## Saccharomyces cerevisiae MPP10 – U3 small nucleolar RNA-associated protein MPP10

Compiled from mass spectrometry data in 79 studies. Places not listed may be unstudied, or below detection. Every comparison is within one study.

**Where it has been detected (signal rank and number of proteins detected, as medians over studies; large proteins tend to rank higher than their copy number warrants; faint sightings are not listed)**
- cultured cells	no. 1200 of 3400 (63 studies, middle half 900 to 1500)
- colonies	no. 1600 of 2500 (1 study)

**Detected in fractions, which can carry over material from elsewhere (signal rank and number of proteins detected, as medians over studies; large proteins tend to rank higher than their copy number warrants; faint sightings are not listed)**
- cultured cells, chromatin	no. 230 of 4300 (2 studies, 200 to 250)
- cultured cells, 78,000 g pellet	no. 350 of 2800 (1 study)
- cultured cells, 24,000 g pellet	no. 420 of 3400 (1 study)
- cultured cells, ribosomes	no. 320 of 1900 (1 study)
- cultured cells, crude membranes	no. 510 of 3500 (1 study)
- cultured cells, 12,000 g pellet	no. 620 of 3600 (1 study)
- cultured cells, insoluble fraction	no. 610 of 3000 (2 studies, 520 to 690)
- cultured cells, nucleus	no. 660 of 3400 (2 studies, 440 to 880)
- cultured cells, soluble fraction	no. 670 of 2700 (2 studies, 660 to 680)
- cultured cells, 1,000 g pellet	no. 850 of 3900 (1 study)
- cultured cells, 6,000 g pellet	no. 940 of 4000 (1 study)

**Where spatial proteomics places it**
- nucleus	yeast cells

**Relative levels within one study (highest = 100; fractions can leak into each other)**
- fractions of cultured cells: crude membranes 100, ER membranes, Rtn1 immunoisolation 88, whole 55, carbonate-washed membranes 33
- fractions of cultured cells: 78,000 g pellet 100, 24,000 g pellet 100, 12,000 g pellet 71, 1,000 g pellet 66, down to cytosol 33

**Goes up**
- Saccharomyces cerevisiae cells; 2 h recovery vs YPE growth, wild type: 1.8× (n=3)

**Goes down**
- wild-type Saccharomyces cerevisiae cells grown in SCD medium; tunicamycin (4 h) vs untreated: 2.3× (n=4)
- wild-type Saccharomyces cerevisiae cells grown in SCD medium; tunicamycin (4 h) vs untreated, in rpn4 deletion cells: 1.7× (n=4)
- Saccharomyces cerevisiae chemostat cultures at dilution rate 0.2 per hour; nitrogen limitation (C/N 30) vs carbon limitation: 1.7× (n=2)
- Saccharomyces cerevisiae chemostat cultures at dilution rate 0.2 per hour; nitrogen limitation (C/N 50) vs carbon limitation: 2.1× (n=2)
- Saccharomyces cerevisiae cells grown in synthetic complete glucose medium; ups1Δ vs wild type: 1.5× (n=4)
- chromatin fraction of alpha-factor G1-arrested Saccharomyces cerevisiae cells; Zeocin vs untreated, in wild-type cells: 2.4× (n=3)
- Saccharomyces cerevisiae cells; 42 °C for 60 min vs 25 °C, Hsf1-depleted Msn2/4-deleted cells: 1.6× (n=3)
- Saccharomyces cerevisiae anchor-away strain cells; 42 °C for 30 min vs 25 °C, Hsf1-depleted Msn2/4-deleted cells: 1.7× (n=3)
- Saccharomyces cerevisiae anchor-away strain cells; Hsf1 depletion with Msn2/Msn4 deletion vs control strain, at 42 °C for 30 min: 1.6× (n=3)
- clarified lysate of Saccharomyces cerevisiae BY4742 cells from log-phase culture; desiccated and rehydrated soluble fraction vs total lysate: 2.1× (n=3)
- whole-cell homogenate of Saccharomyces cerevisiae (strain SSY122) cells grown in SCD medium; 8 mM DTT (2 h) vs untreated: 1.8× (n=3)
- whole-cell homogenate of Saccharomyces cerevisiae (strain SSY122) cells grown in SCD medium; 2 ug/ml tunicamycin (3 h) vs untreated: 1.8× (n=3)
- Saccharomyces cerevisiae cells; ethanol vs glucose as carbon source, wild type: 2× (n=4)

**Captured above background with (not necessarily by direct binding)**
- anti-GFP pull-downs from rapamycin-treated Saccharomyces cerevisiae cells; eGFP-Atg8 pull-down (wild-type Ede1) vs untagged control: 3.2× (n=4)
- anti-GFP pull-downs from rapamycin-treated Saccharomyces cerevisiae cells; eGFP-Atg8 pull-down (Ede1 AIM mutant) vs untagged control: 6.1× (n=4)
- anti-GFP pull-downs from rapamycin-treated Saccharomyces cerevisiae cells; eGFP-Atg8 pull-down vs untagged control: 2.6× (n=4)
- anti-myc immunoprecipitates from Saccharomyces cerevisiae cells; Nhp2-myc pull-down vs control pull-down: quantified only in Nhp2-myc IP (n=3)
- cobalt-affinity pull-downs from UV-irradiated Saccharomyces cerevisiae W303 cells; His-Hsc82 pull-down vs untagged strain pull-down: 2.1× (n=3)
- GFP-Trap pull-downs from baker's yeast cells; Pwp2-GFP pull-down vs GFP alone, both with empty vector: 42× (n=4)
- GFP-Trap pull-downs from baker's yeast cells; Pwp2-GFP pull-down vs GFP alone, both with b2-DHFR clogger induced: 29× (n=4)
- GFP-Trap pull-downs from baker's yeast cells; Utp18-GFP pull-down vs GFP alone, both with empty vector: 33× (n=4)
- GFP-Trap pull-downs from baker's yeast cells; Utp18-GFP pull-down vs GFP alone, both with b2-DHFR clogger induced: 19× (n=4)
- anti-V5 pull-downs of V5-Pdr3 from W303 yeast cells vs anti-V5 pull-downs from W303 yeast cells (no V5 tag control); V5-Pdr3 pull-down vs untagged control, both under import stress: quantified only in import stress (n=2)

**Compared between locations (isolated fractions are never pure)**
- high-speed sedimentation fractions of cross-linked lysate of Saccharomyces cerevisiae cells expressing Myc-tagged Tpk3; pellet vs supernatant fraction, unstressed: quantified only in pellet unstressed (n=3)
- Saccharomyces cerevisiae cells expressing Elo3 bait grown in SCD complete medium; Elo3-isolated ER membranes vs whole cell lysate: 3.1× lower (n=3)
- Saccharomyces cerevisiae cells expressing Rtn1 bait grown in SCD complete medium; Rtn1-isolated ER membranes vs whole cell lysate: 2.9× lower (n=3)

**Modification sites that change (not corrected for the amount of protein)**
- S169 phosphorylation (P47083): Saccharomyces cerevisiae BY4741 cells; starvation vs exponential growth: quantified only in Exponential (n=2)
- S176 phosphorylation (P47083): Saccharomyces cerevisiae cells grown in SD medium; 8 days of starvation vs exponential growth, both untreated: 1.7× higher (n=3)
- S177 phosphorylation (P47083): W303 Saccharomyces cerevisiae cells synchronized in G1 with alpha factor and released; nocodazole mitotic arrest (90 min) vs early S-phase (30 min) after release from G1: 1.4× lower (n=3)
- S177 phosphorylation (P47083): Saccharomyces cerevisiae cells grown in SD medium; 8 days of starvation vs exponential growth, both untreated: 2.6× lower (n=3)
- S177 phosphorylation (P47083): Saccharomyces cerevisiae BY4741 cells; starvation vs exponential growth: 4.5× lower (n=2)
- S298 phosphorylation (P47083): Saccharomyces cerevisiae wild-type cells grown in synthetic dextrose complete medium; nitrogen starvation vs exponential growth, wild type: 1.7× lower (n=6)